## PPM1A Protein phosphatase 1A, Sus scrofa

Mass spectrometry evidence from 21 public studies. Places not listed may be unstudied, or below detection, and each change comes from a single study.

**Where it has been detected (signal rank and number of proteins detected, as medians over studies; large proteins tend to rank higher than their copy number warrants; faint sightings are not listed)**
* right ventricle: rank 1300 of 5000 (1 study)
* endometrium: rank 1300 of 5100 (1 study)
* left ventricle: rank 1400 of 5000 (1 study)
* sperm: rank 710 of 1300 (1 study)
* pituitary gland: rank 1600 of 6400 (1 study)
* right atrium: rank 1600 of 5200 (1 study)
* peripheral blood mononuclear cells: rank 1200 of 2800 (1 study)
* sperm: rank 940 of 1700 (1 study)
* left atrium: rank 1800 of 5200 (1 study)
* lung: rank 1700 of 4600 (1 study)
* skeletal muscle: rank 1400 of 3000 (1 study)
* heart: rank 1300 of 2400 (1 study)
* cerebral cortex: rank 1900 of 4600 (1 study)
* longissimus dorsi muscle: rank 2000 of 5100 (1 study)
* caudate nucleus: rank 2100 of 5100 (1 study)
* lung: rank 2400 of 6100 (1 study)
* ileum: rank 1800 of 3300 (1 study)
* distal colon: rank 1700 of 3200 (1 study)
* pancreatic ductal organoids: rank 3000 of 8300 (1 study)
* proximal colon: rank 2000 of 3500 (1 study)
* kidney: rank 1900 of 3300 (1 study)
* liver: rank 2500 of 5600 (1 study)
* lung lower lobe: rank 2000 of 3200 (1 study)
* heart left ventricle: rank 2100 of 3500 (1 study)
* cecum: rank 2100 of 3500 (1 study)
* anterior pituitary cells: rank 3000 of 6400 (1 study)
* pancreas: rank 3000 of 6500 (2 studies, 2000 to 4000)
* lung upper lobe: rank 2000 of 2900 (1 study)

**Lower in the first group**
* 6 months vs 0 months old, large-body Lijiang pigs [longissimus dorsi muscle of large-body Lijiang pigs]: 1.7x (n=3)